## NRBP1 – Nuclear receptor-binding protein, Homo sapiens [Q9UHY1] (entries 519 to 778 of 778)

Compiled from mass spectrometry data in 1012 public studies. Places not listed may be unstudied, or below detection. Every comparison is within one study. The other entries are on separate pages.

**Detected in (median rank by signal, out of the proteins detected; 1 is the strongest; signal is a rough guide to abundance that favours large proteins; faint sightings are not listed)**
* pancreatic islets [#2900 of 5200 (2 studies, 2300 to 3400)]
* BE(2)-C cells [#2900 of 5400 (2 studies, 2000 to 3900)]
* Huh7 cells (Homo sapiens with Severe acute respiratory syndrome coronavirus 2) [#3100 of 5900 (2 studies, 2300 to 3800)]
* SK-N-SH cells (Homo sapiens with Severe acute respiratory syndrome coronavirus 2) [#2700 of 4600 (1 study)]
* KM12SM cells [#3300 of 6700 (1 study)]
* stem cell-derived islets [#2700 of 4700 (1 study)]
* testis [#3000 of 5700 (1 study)]
* stem cell-derived cerebral organoids [#3000 of 5600 (1 study)]
* pancreatic tumor [#3600 of 8200 (2 studies, 3600 to 3700)]
* LUHMES cells [#2800 of 4700 (2 studies, 2100 to 3500)]
* HCC1937 cells [#2600 of 4100 (1 study)]
* diffuse intrinsic pontine glioma cells [#2300 of 3300 (1 study)]
* KARPAS-45 cells [#2300 of 3400 (1 study)]
* gingival fibroblasts (Homo sapiens with Human alphaherpesvirus 1) [#2900 of 5200 (1 study)]
* 22Rv1 cells [#3200 of 6300 (4 studies, 1800 to 3600)]
* THP-1 cells (Homo sapiens with Semliki Forest virus) [#2800 of 4900 (1 study)]
* CaOV3 cells [#2900 of 5000 (1 study)]
* lung [#3100 of 5800 (5 studies, 1700 to 3800)]
* glioblastoma stem cells [#2400 of 3400 (1 study)]
* oral squamous cell carcinoma [#2700 of 4600 (1 study)]
* pancreatic stroma [#3000 of 5300 (1 study)]
* SET-2 cells [#3100 of 5900 (1 study)]
* pericytes (Homo sapiens with Human immunodeficiency virus 1 with Severe acute respiratory syndrome coronavirus 2) [#3300 of 6500 (1 study)]
* skeletal muscle [#2600 of 3900 (2 studies, 2100 to 3000)]
* MKL-1 cells (Homo sapiens with Merkel cell polyomavirus) [#2600 of 3900 (1 study)]
* colon [#2800 of 4600 (4 studies, 2600 to 3400)]
* ES-2 cells [#2900 of 4800 (1 study)]
* perirhinal cortex [#2900 of 4900 (1 study)]
* RC-K8 cells [#3700 of 7800 (1 study)]
* medulloblastoma [#3700 of 7700 (2 studies, 3000 to 4300)]
* SIG-M5 cells [#3200 of 5800 (1 study)]
* HCT-15 cells [#3200 of 5900 (2 studies, 2600 to 3800)]
* LP-1 cells [#3800 of 8100 (1 study)]
* blastocyst [#3200 of 5800 (1 study)]
* pericytes (Homo sapiens with Severe acute respiratory syndrome coronavirus 2) [#3400 of 6500 (1 study)]
* OKF6/TERT1 cells [#2700 of 4100 (1 study)]
* A549 cells (Homo sapiens with Human adenovirus C serotype 5) [#3200 of 5600 (1 study)]
* GSC456 glioblastoma stem cells [#3500 of 7000 (1 study)]
* liver metastasis [#3500 of 7000 (1 study)]
* AGS cells [#3100 of 5300 (3 studies, 2300 to 3100)]
* SUM159PT cells [#3200 of 5600 (5 studies, 1700 to 3800)]
* CA1 region of hippocampus [#3100 of 5300 (1 study)]
* SW620 cells [#3500 of 6800 (3 studies, 3400 to 4200)]
* chronic lymphocytic leukemia cells [#2600 of 3800 (3 studies, 1500 to 2700)]
* SK-N-BE(2) cells (Homo sapiens with Human alphaherpesvirus 3) [#3200 of 5600 (1 study)]
* HEL92.1.7 cells [#3300 of 5800 (1 study)]
* exocrine pancreas [#3200 of 5800 (2 studies, 2800 to 3700)]
* SK-MEL-2 cells [#3500 of 6600 (1 study)]
* HMC3 cells [#3900 of 8100 (2 studies, 2500 to 5200)]
* HEL cells [#3200 of 5500 (1 study)]
* ovarian clear cell carcinoma cells [#3400 of 6100 (1 study)]
* WaGa cells (Homo sapiens with Merkel cell polyomavirus) [#2800 of 4200 (1 study)]
* kidney tubulointerstitium [#3500 of 6800 (1 study)]
* 293T cells [#3700 of 7600 (1 study)]
* 1BR3-hTERT cells [#3700 of 7400 (1 study)]
* PLB-985 cells [#3300 of 5900 (1 study)]
* nasal mucosa [#2700 of 4000 (1 study)]
* Calu-3 cells [#3700 of 7400 (2 studies, 3100 to 4400)]
* MAST109 cells [#4000 of 8700 (1 study)]
* acute myeloid leukemia cells [#2800 of 4300 (1 study)]
* iPSC-derived cardioids [#2900 of 4600 (1 study)]
* 293T cells (Homo sapiens with Severe acute respiratory syndrome coronavirus 2) [#3800 of 7600 (1 study)]
* tumor [#3400 of 6200 (1 study)]
* OCI-Ly1 cells [#3900 of 7900 (1 study)]
* HaCaT cells (Homo sapiens with Human alphaherpesvirus 1) [#3500 of 6600 (1 study)]
* NCI-H292 cells [#3400 of 6000 (1 study)]
* KURAMOCHI cells [#3100 of 5100 (1 study)]
* jejunal enteroids [#3600 of 6700 (1 study)]
* KYSE-270 cells [#4000 of 8300 (1 study)]
* OV231 cells [#3700 of 7200 (1 study)]
* 2-cell embryo [#3400 of 6100 (1 study)]
* NIH:OVCAR-3 cells [#3100 of 4900 (1 study)]
* IGROV1 cells [#3200 of 5200 (1 study)]
* A549-ACE2 cells [#3400 of 5700 (3 studies, 2600 to 3400)]
* jejunal enterocytes [#3500 of 6200 (1 study)]
* cultured adipocytes [#3500 of 6000 (1 study)]
* induced hepatocytes [#3400 of 5900 (1 study)]
* soleus muscle [#3100 of 4700 (2 studies, 2400 to 3700)]
* valve interstitial cells [#3900 of 7600 (1 study)]
* germinal vesicle oocytes [#3500 of 6000 (1 study)]
* Mast97 cells [#4200 of 8700 (1 study)]
* KCNR cells [#4200 of 8700 (1 study)]
* breast [#3700 of 6600 (2 studies, 3500 to 3900)]
* urothelial cells (Homo sapiens with BK polyomavirus) [#3900 of 7500 (1 study)]
* NCI-H23 cells [#3500 of 6100 (2 studies, 2300 to 4700)]
* A549 cells (Homo sapiens with Influenza A virus) [#4200 of 8600 (3 studies, 3000 to 4500)]
* pelvis [#3400 of 5400 (1 study)]
* KM12C cells [#3800 of 6800 (1 study)]
* iPSC-derived dopaminergic neurons [#4300 of 8800 (1 study)]
* urothelial cells [#4000 of 7500 (1 study)]
* SW1463 cells [#4400 of 8600 (1 study)]
* liver [#3400 of 5400 (4 studies, 3000 to 4000)]
* skull [#3400 of 5100 (1 study)]
* T2 cells [#3200 of 4700 (1 study)]
* OVSAHO cells [#3400 of 5000 (1 study)]
* colon goblet cells [#3900 of 6800 (1 study)]
* SU.86.86 cells [#4300 of 7900 (1 study)]
* retinal pigment epithelium [#4100 of 7100 (1 study)]
* medulloblastoma tumor [#4400 of 8300 (1 study)]
* D283 Med cells [#4700 of 9600 (1 study)]
* Flp-In T-REx 293 cells [#4400 of 8300 (1 study)]
* LS174T cells [#3800 of 6000 (1 study)]
* transplanted colon organoids [#4000 of 6700 (1 study)]
* jejunal mucosa [#3900 of 6400 (1 study)]
* kidney [#3600 of 5400 (2 studies, 3000 to 4200)]
* pancreas [#3900 of 6300 (2 studies, 3800 to 4000)]
* MEG-01 cells [#4200 of 7300 (2 studies, 3800 to 4600)]
* Huh7 cells (Homo sapiens with MERS coronavirus) [#4100 of 6900 (1 study)]
* breast tumor [#4100 of 6700 (1 study)]
* renal proximal tubular epithelial cells [#4400 of 7500 (1 study)]
* renal proximal tubular epithelial cells (Homo sapiens with BK polyomavirus) [#4500 of 7500 (1 study)]
* pleura [#3800 of 5500 (1 study)]
* MCF7 and T47D cells [#4500 of 7400 (1 study)]
* hepatic stellate cells [#4200 of 6400 (1 study)]
* GP2d cells [#4100 of 6200 (1 study)]
* KM12 cells [#4300 of 6700 (1 study)]
* A549-hACE2 cells (Homo sapiens with Severe acute respiratory syndrome coronavirus 2) [#4400 of 6700 (1 study)]
* Merkel cell carcinoma xenograft tumor (Homo sapiens with Mus musculus) [#5500 of 11000 (1 study)]
* hESC-derived organoids [#4500 of 7200 (1 study)]
* bone marrow plasma cells [#4200 of 5900 (1 study)]
* A549-hACE2 cells [#4400 of 6700 (1 study)]
* thoracic aorta [#4600 of 6800 (1 study)]

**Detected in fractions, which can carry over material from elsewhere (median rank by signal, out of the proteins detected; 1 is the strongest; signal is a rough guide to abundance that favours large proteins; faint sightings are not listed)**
* brain white matter, myelin [#550 of 4600 (1 study)]
* fibroblasts, cytosol [#690 of 6100 (1 study)]
* MIA PaCa-2 cells, soluble fraction [#430 of 2000 (1 study)]
* fibroblasts, cytosol (Homo sapiens with Murine respirovirus) [#750 of 5900 (1 study)]
* MDA-MB-231 cells, sheddome supernatant [#510 of 2100 (1 study)]
* IMR-90 cells, soluble fraction [#1000 of 7100 (1 study)]
* HT-29 cells, extracellular vesicles [#650 of 2300 (1 study)]
* MDA-MB-231 cells, cytosol [#890 of 4200 (1 study)]
* angular gyrus, Sarkosyl-soluble fraction [#1100 of 4000 (1 study)]
* HEK293F cells, cytoplasm [#1500 of 5700 (1 study)]
* LS1034 cells, culture medium [#1500 of 5700 (1 study)]

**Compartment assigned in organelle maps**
* cytosol [U2OS cells, NCI-H1568 cells, NCI-H2009 cells, HEK293 cells, SGBS adipocytes, SGBS preadipocytes, iNeurons, iPSC-CMs, CFBE41o- cells, A549 cells]
* cytoplasm [MRC-5 cells, fibroblasts, liver]

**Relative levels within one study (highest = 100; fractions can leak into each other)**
* pleura cancer cell lines 100, bone cancer cell lines 64, kidney cancer cell lines 64, thyroid cancer cells 63, down to biliary tract cancer cell lines 38
* MCF7 cells 100, MDA-MB-157 cells 89, HCC38 cells 81, HCC1419 cells 66, down to T47D cells 43
* NB4 cells 100, ME-1 cells 95, RS4;11 cells 77, OCI-AML3 cells 73, down to PLB-985 cells 36
* COG-LL-394h cells 100, NALL-1 cells 93, Kasumi-2 cells 93, COG-LL-355h cells 91, down to Jurkat cells 48
* COR-L24 cells 100, TT cells 57, KYSE-270 cells 23, SU.86.86 cells 20
* foreskin fibroblasts 100, embryonic stem cells 49, 2102Ep cells 47
* SK-N-AS cells 100, CAL-33 cells 96, HEK293T cells 52, Jurkat cells 40
* U2OS cells 100, RPE1 cells 93, HCT116 cells 63, HEK293T cells 57
* HLE cells 100, SNU-182 cells 84, PH5CH hepatocytes 72, SNU-387 cells 60, down to Hep3B cells 32
* MCF7 cells 100, NCI-H1975 cells 85, SK-MEL-147 cells 73, LPS141 cells 67, down to Jurkat cells 30
* SW1990 cells 100, HPAC cells 70, Panc 10.05 cells 61, MIA PaCa-2 cells 60, down to AsPC-1 cells 22
* HLE cells 100, SNU-182 cells 84, PH5CH cells 72, SNU-387 cells 59, down to Hep3B cells 32
* SK-OV-3 cells 100, JHOC-5 cells 64, CaOV3 cells 60, ES-2 cells 54, down to A2780 cells 34
* fractions of neural stem cells: cytosol 100, whole 73, nucleus 24

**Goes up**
* NS1 G184R vs NS1 G184 virus (S103/I106 background) — human A549 cells — 1.8-fold (n=6)
* NS1 G184R vs NS1 G184 virus (F103/M106 background) — human A549 cells — 2.6-fold (n=6)
* NS1 G184R vs NS1 G184 virus (dsRNA-binding mutant, F103/M106 background) — human A549 cells — 1.7-fold (n=6)
* SARS-CoV-2 infection (24 h) vs mock — human Calu-3 cells — 1.7-fold (n=3)
* day 70 vs day 0 of differentiation — human cerebral organoids derived from stem cells — 1.7-fold (n=4)
* day 120 vs day 0 of differentiation — human cerebral organoids derived from stem cells — 2-fold (n=4)
* cortical organoids (IDMA medium) vs undifferentiated iPSCs — 10-week cortical organoids differentiated from human induced pluripotent stem cells vs human induced pluripotent stem cells (UCLiOO017-A-1 line) — 2.2-fold (n=3)
* cortical organoids (BrainPhys medium) vs undifferentiated iPSCs — 10-week cortical organoids differentiated from human induced pluripotent stem cells vs human induced pluripotent stem cells (UCLiOO017-A-1 line) — 1.7-fold (n=3)
* MG132 vs DMSO in complete medium — human HEK293T cells — 1.5-fold (n=4)
* MG132 vs DMSO in cysteine-free medium — human HEK293T cells — 1.6-fold (n=4)
* ionizing radiation-induced senescence vs proliferating cells — human hTERT RPE-1 retinal pigment epithelial cells — 1.7-fold (n=4)
* day 7 vs day 0 of differentiation — human imBMEP-A immortalized bone marrow erythroid progenitor cells — 2.6-fold (n=8)
* ATG12 knockout vs wild type — day-12 induced neurons derived from human H9 embryonic stem cells — 1.7-fold (n=3)
* day 60 vs day 5 of maturation, wild type — human iPSC-derived cardiomyocytes — 3.7-fold (n=3)
* day 60 vs day 5 of maturation, cTnC D65A mutant — human iPSC-derived cardiomyocytes — 2.4-fold (n=3)
* day 5 vs day 0 of doxycycline-induced NGN3 differentiation — human NGN3-inducible iPSC-derived neurons (NGN3m line) differentiated in culture — 1.6-fold (n=3)
* chronic BRAF-inhibitor resistant vs parental, both DMSO-treated — human K029A melanoma cells — 1.7-fold (n=3)
* hepatocellular carcinoma tumor vs adjacent non-tumor tissue — liver tissue from patients with hepatocellular carcinoma — 1.9-fold (n=124)
* day 15 of differentiation vs day 0, wild type — human LUHMES cells differentiated towards neurons in culture — 2.5-fold (n=3)
* TGF-β1 (10 days) vs untreated — human MCF10A cells — 1.4-fold (n=2)
* palbociclib (7 days) vs DMSO, in serum-containing medium — human MDA-MB-231 breast cancer cells — 1.5-fold (n=2)
* palbociclib (7 days) vs DMSO, serum-free medium for the last 24 h — human MDA-MB-231 breast cancer cells — 1.5-fold (n=3)
* palbociclib (7 days) vs DMSO — serum-free culture medium of human MDA-MB-231 breast cancer cells — 1.4-fold (n=3)
* radioresistant vs parental (radiosensitive) — human MDA-MB-231 triple-negative breast cancer cells — 1.6-fold (n=3)
* extracellular ORF8 (12 h) vs mock — human monocyte-derived M1 macrophages (M-CSF differentiated, then LPS and IFN-γ for 2 days) — 1.6-fold (n=3)
* pancreatoblastoma vs normal — formalin-fixed paraffin-embedded pancreas tissue from people — 1.7-fold (n=9)
* 12 h after enzymatic dissociation vs undissociated monolayer — human induced pluripotent stem cell-derived retinal pigment epithelium monolayers — 1.6-fold (n=3)
* 48 h after enzymatic dissociation vs undissociated monolayer — human induced pluripotent stem cell-derived retinal pigment epithelium monolayers — 1.7-fold (n=3)
* palbociclib alone (enlarged) vs palbociclib plus Torin1 for 6 days — human RPE1 cells arrested in G1 with palbociclib — 1.3-fold (n=3)
* differentiation for 10 days vs undifferentiated, wild type — human SH-SY5Y neuroblastoma cells — 2.2-fold (n=3)
* 2 days after wounding vs 1 day after wounding — full-thickness skin biopsies from leg wounds of healthy older adults — 1.4-fold (n=14)
* 7 days after wounding vs 1 day after wounding — full-thickness skin biopsies from leg wounds of healthy older adults — 1.8-fold (n=14)
* PIK3R2 siRNA vs nonspecific siRNA — human SKOV3 ovarian cancer cells — 1.7-fold (n=3)
* periprosthetic joint infection vs non-infectious arthroplasty failure — sonicate fluid from arthroplasty components removed at revision surgery from people — 1.7-fold (n=24)
* hypoxia vs normoxia, both at pH 6.4 — human SW1222 colorectal cancer cells — 1.7-fold (n=3)

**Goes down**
* PR8 wild-type influenza A virus infection vs mock — human A549 cells — 1.6-fold (n=6)
* PR8 virus with NS1 F103/M106 infection vs mock — human A549 cells — 1.7-fold (n=6)
* EBV infection (4 days) vs uninfected — primary B cells isolated from human peripheral blood and cultured — 1.4-fold (n=3)
* EBV infection (7 days) vs uninfected — primary B cells isolated from human peripheral blood and cultured — 1.4-fold (n=3)
* EBV infection (14 days) vs uninfected — primary B cells isolated from human peripheral blood and cultured — 1.4-fold (n=3)
* c9+FTLD-TDP vs healthy control — brain tissue from human donors — 3.2-fold (n=10)
* rosiglitazone vs solvent control — adipocytes differentiated in culture from stromal vascular fraction cells of human subcutaneous adipose tissue — 1.6-fold (n=7)
* neoplastic parenchyma vs histologically healthy acinar parenchyma — microdissected parenchymal regions of pancreas from pancreatic ductal adenocarcinoma patients — 2.8-fold (n=9)
* cPDS vs untreated — human HEK293T cells — 1.5-fold (n=5)
* narciclasine (24 h) vs DMSO — human HMC3 microglial cells — 1.8-fold (n=3)
* iPSC 201B7 vs parental dermal fibroblasts — human induced pluripotent stem cells 201B7 vs human dermal fibroblasts HDF1388 in culture — 1.5-fold (n=3)
* day 4 of differentiation vs day 0 iPSCs — human Ff-I01 iPSCs differentiated into hepatocyte-like cells in 2D culture — 1.4-fold (n=2)
* day 7 of differentiation vs day 0 iPSCs — human Ff-I01 iPSCs differentiated into hepatocyte-like cells in 2D culture — 1.9-fold (n=3)
* day 11 of differentiation vs day 0 iPSCs — human Ff-I01 iPSCs differentiated into hepatocyte-like cells in 2D culture — 1.3-fold (n=3)
* day 13 of differentiation vs day 0 iPSCs — human Ff-I01 iPSCs differentiated into hepatocyte-like cells in 2D culture — 1.4-fold (n=3); this study has 2 more such comparisons
* ALKAL2 with lorlatinib vs ALKAL2 alone, 24 h — human NB1 neuroblastoma cells — 1.6-fold (n=2)
* 500 nM brequinar (7 days) vs DMSO — human PaTu-8902 pancreatic cancer cells — 1.5-fold (n=3)
* diclofenac (6 h) vs untreated — primary human hepatocytes in culture — 2.1-fold (n=3)
* interleukin-6 plus diclofenac vs interleukin-6 alone (6 h) — primary human hepatocytes in culture — 1.9-fold (n=3)
* FB23-2 (8 µM, 24 h) vs DMSO — patient-derived SU-DIPGXIII diffuse midline glioma cells — 4-fold (n=3)
* SW620 vs SW480 cells — human SW620 colorectal adenocarcinoma cells vs human SW480 colorectal adenocarcinoma cells — 1.5-fold (n=3)
* H2O2 (20 min) vs untreated — chromatin fraction of human U2OS cells — quantified only in untreated (n=4)
* H2O2 (60 min) vs untreated — chromatin fraction of human U2OS cells — quantified only in untreated (n=4)

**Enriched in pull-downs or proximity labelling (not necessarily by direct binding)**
* GFP-NRBP1 pull-down vs wild-type cells (no GFP), untreated — anti-GFP pull-downs from human HEK293 cells — 130-fold (n=5, technical repeats)
* GFP-NRBP1 pull-down vs wild-type cells (no GFP), both treated with 0.5 M sorbitol for 30 min — anti-GFP pull-downs from human HEK293 cells — 150-fold (n=5, technical repeats)
* HA-miniTurboID-DPP9 pull-down vs DPP9 knockout cells without bait — streptavidin pull-downs of biotinylated proteins from human HEK293 DPP9 knockout Flp-In T-REx cells — quantified only in mTB-DPP9 bait (n=3)
* HA-miniTurboID-DPP9 S730A pull-down vs cells without bait, both with thapsigargin — streptavidin pull-downs of biotinylated proteins from human HEK293 DPP9 knockout Flp-In T-REx cells — quantified only in mTB-DPP9 S730A bait (n=2)
* anti-TOMM20 antibody vs control IgG — antibody-guided proximity-labeling pull-downs from human HEK293T cells — 4.6-fold (n=3)
* PSMC2-BirA* pull-down vs BirA* alone — streptavidin pull-downs from human HEK293T (Flp-In T-REx 293) cells with tetracycline-induced expression of the biotin ligase BirA*, grown with biotin — 6.9-fold (n=4)
* FLAG-STREP-Elongin-C/MYC-Elongin-B pull-down vs FLAG-STREP empty vector pull-down — anti-FLAG/STREP affinity purifications from human HEK293T cells — quantified only in Elongin-C bait (n=3)
* NUDT5-3xFlag pull-down vs untagged control pull-down — anti-FLAG pull-downs from human HEK293T cells — 2.6-fold (n=3, technical repeats)
* EV RNA-tagged pull-down vs control, 3 h co-incubation — RNA-binding protein pull-downs from human Jurkat T cells co-incubated with EVs from RBE cells — quantified only in EV RNA 3 h (n=3)
* BioID2-NRBP1 pull-down vs BioID2 alone — streptavidin pull-downs of biotinylated proteins from human MDA-MB-231 cells expressing myc-BioID2, grown with biotin — 6000-fold (n=3)
* GFP-WDR34 wild type pull-down vs GFP alone — GFP-Trap pull-downs from human RPE1 WDR34 knockout cells stably expressing GFP-tagged proteins — 2.8-fold (n=2)

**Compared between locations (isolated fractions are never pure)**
* embryonal carcinoma cells vs foreskin fibroblasts — Homo sapiens — 2-fold lower (n=3)
* density fraction 8 vs fraction 1 — extracellular vesicles isolated by density gradient from postmortem brain tissue of individuals with Alzheimer's disease — 3.8-fold higher (n=5)
* nucleus vs cytosol, resting cells — Homo sapiens CD4+ T cells — 6.3-fold lower (n=3)
* membrane/organelle fraction vs cytosol, resting cells — Homo sapiens CD4+ T cells — 4.7-fold lower (n=3)
* isolated cerebral vessels vs bulk cortical tissue — cortical brain tissue of healthy adult humans — 6.4-fold lower (n=4)
* embryonic stem cells vs foreskin fibroblasts — Homo sapiens — 2-fold lower (n=3)
* fibroblasts vs embryonic stem cells — Homo sapiens — 1.7-fold higher (n=3)
* foreskin fibroblasts vs HS980 embryonic stem cells — Homo sapiens — 1.6-fold higher (n=3)
* HepG2 cells vs PH5CH hepatocytes — Homo sapiens — 2.1-fold lower (n=3)
* HUVECs vs iPSCs — Homo sapiens — 2.6-fold higher (n=3)
* neurites vs somata, wild-type ZNF804A — Homo sapiens iPSC-derived cortical neurons — 2.1-fold higher (n=5)
* 100,000 g pellet vs 10,000 g pellet — extracellular vesicles from conditioned medium of human Jurkat cells — 2.8-fold lower (n=3)
* left atrium vs left ventricle — human heart tissue biopsies from patients undergoing mitral valve surgery — 2.1-fold higher (n=3)
* low-density vs normal-density neutrophils, both from G-CSF-treated donors — Homo sapiens — 2.7-fold lower (n=6)
* nucleus vs whole cell input — human neural stem cells — 3.1-fold lower (n=4)
* nucleus vs cytosol — human neural stem cells — 4.2-fold lower (n=4)
* extracellular vesicles vs whole cell lysate — Homo sapiens trophectoderm stem cells — 2.1-fold higher (n=6)
* white matter vs cortex in control brain — laser-microdissected formalin-fixed post-mortem human brain tissue — 2-fold lower (n=3)

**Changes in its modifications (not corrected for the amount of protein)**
* S11 phosphorylation (Q9UHY1): 10% serum (10 min) vs untreated — human HaCaT cells — 2-fold higher (n=4)
* S14 phosphorylation (Q9UHY1): 10% serum (10 min) vs untreated — human cardiac myocytes (HCM) in culture — 1.7-fold lower (n=4)
* S14 phosphorylation (Q9UHY1): PIM3 overexpression vs control — human liver cancer cells — 1.9-fold higher (n=3)
* S14 phosphorylation (Q9UHY1): 10% serum (10 min) vs untreated — human ML-1 cells — 1.6-fold lower (n=4)
* S14 phosphorylation (Q9UHY1): cisplatin for 24 h vs untreated, V5-CT45 cells — human OVCAR5 ovarian cancer cells — 2.3-fold higher (n=4)
* S14 phosphorylation (Q9UHY1): vvDD-IL2 vaccinia virus infection vs mock — human PANC-1 pancreatic carcinoma cells — 1.3-fold lower (n=4)
* S2 phosphorylation (Q9UHY1): 10% serum (10 min) vs untreated — human cardiac myocytes (HCM) in culture — 2-fold lower (n=4)
* S2 phosphorylation (Q9UHY1): 10% serum (10 min) vs untreated — human HepG2 cells — 1.7-fold lower (n=4)
* S2 phosphorylation (Q9UHY1): PIM3 overexpression vs control — human liver cancer cells — 6.8-fold lower (n=3)
* S2 phosphorylation (Q9UHY1): 10 µM L41 (72 h) vs untreated — human U251 glioblastoma cells — 2.3-fold lower (n=4)
* S422 phosphorylation (Q9UHY1): 10% serum (10 min) vs untreated — human ML-1 cells — 1.7-fold lower (n=4)
* S49 phosphorylation (Q9UHY1): 2 µM rosiglitazone vs solvent control — differentiated human SGBS adipocytes at day 12 — 1.6-fold lower (n=4)
* T232 phosphorylation (Q9UHY1): calcium ionophore-derived EVs (30 min) vs PBS — human HMEC-1 microvascular endothelial cells — 1.9-fold lower (n=3)
* T28 phosphorylation (Q9UHY1): 2 µM rosiglitazone vs solvent control — differentiated human SGBS adipocytes at day 12 — 7.5-fold lower (n=4)
* T431 phosphorylation (Q9UHY1): DYRK1A(WT)-SFB overexpression vs parental — human RPE-1 retinal pigment epithelial cells — 1.5-fold higher (n=4)
* T431 phosphorylation (Q9UHY1): kinase-dead DYRK1A(K188R)-SFB vs wild-type DYRK1A-SFB overexpression — human RPE-1 retinal pigment epithelial cells — 1.4-fold lower (n=4)
* T431 phosphorylation (Q9UHY1): 4 days vs 0 min of differentiation — human pluripotent stem cells differentiating into cerebral organoids — 1.5-fold higher (n=4)
* T431 phosphorylation (Q9UHY1): 8 days vs 0 min of differentiation — human pluripotent stem cells differentiating into cerebral organoids — 2.1-fold higher (n=4)
* T431 phosphorylation (Q9UHY1): 10 µM L41 (72 h) vs untreated — human U251 glioblastoma cells — 2.3-fold lower (n=4)
* T433 phosphorylation (Q9UHY1): DYRK1A(WT)-SFB overexpression vs parental — human RPE-1 retinal pigment epithelial cells — 1.7-fold higher (n=4)
* T433 phosphorylation (Q9UHY1): kinase-dead DYRK1A(K188R)-SFB vs wild-type DYRK1A-SFB overexpression — human RPE-1 retinal pigment epithelial cells — 1.4-fold lower (n=4)
* T433 phosphorylation (Q9UHY1): 10 µM L41 (72 h) vs untreated — human U251 glioblastoma cells — 3-fold lower (n=4)
* T433 phosphorylation (Q9UHY1): 10 µM ALGERNON (72 h) vs untreated — human U251 glioblastoma cells — 2.1-fold lower (n=4)
* T441 phosphorylation (Q9UHY1): additional 10% serum (10 min) vs untreated — human SU-DHL-4 cells — 23-fold higher (n=4)